**Vhl (von Hippel-Lindau disease tumor suppressor) in Rattus norvegicus**

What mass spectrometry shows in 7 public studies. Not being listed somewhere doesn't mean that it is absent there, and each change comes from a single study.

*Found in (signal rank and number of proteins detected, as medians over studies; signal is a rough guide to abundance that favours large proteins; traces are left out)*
kidney  no. 4100 of 7600 (2 studies, 4000 to 4100)
cortical neurons  no. 3200 of 4700 (1 study)
INS-1E cells  no. 5700 of 10000 (1 study)
hippocampus  no. 5800 of 8900 (2 studies, 5300 to 6200)

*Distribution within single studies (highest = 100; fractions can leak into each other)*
fractions of INS-1E cells: cytoplasm 100, whole 21, membranes 2

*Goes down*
rat INS-1E insulinoma cells; thapsigargin 200 nM (16 h) vs untreated: 1.5-fold (n=2)
rat INS-1E insulinoma cells; thapsigargin 200 nM (24 h) vs untreated: 1.4-fold (n=2)

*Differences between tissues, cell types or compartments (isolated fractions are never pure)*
Rattus norvegicus INS-1E cells; cytoplasm vs total lysate: 3.5-fold higher (n=3)
Rattus norvegicus INS-1E cells; membrane fraction vs total lysate: 17-fold lower (n=3)